Streptomyces albus SSHG_04575 (Extracellular solute-binding protein)

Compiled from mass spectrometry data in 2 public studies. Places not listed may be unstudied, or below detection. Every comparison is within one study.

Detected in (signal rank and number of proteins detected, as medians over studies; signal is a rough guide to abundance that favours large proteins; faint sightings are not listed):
cultured cells  no. 200 of 1800 (2 studies, 190 to 220)

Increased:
1 copy of CYP119 vs control strain without CYP119 [Streptomyces albus cultures grown in test tubes for 1 day]: 1.7× (n=6)
3 copies of CYP119 vs control strain without CYP119 [Streptomyces albus cultures grown in test tubes for 1 day]: 1.6× (n=6)